**DNA-directed RNA polymerase subunit (POLR2A), Chlorocebus sabaeus**

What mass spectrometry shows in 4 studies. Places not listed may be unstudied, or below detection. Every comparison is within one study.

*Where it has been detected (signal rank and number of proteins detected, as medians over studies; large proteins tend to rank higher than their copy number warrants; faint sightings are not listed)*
• Vero E6 cells  no. 580 of 5100 (2 studies, 450 to 700)
• Vero E6 cells (Chlorocebus sabaeus with Severe acute respiratory syndrome coronavirus 2)  no. 650 of 4400 (3 studies, 550 to 1400)
• COS-7 cells  no. 1600 of 7900 (1 study)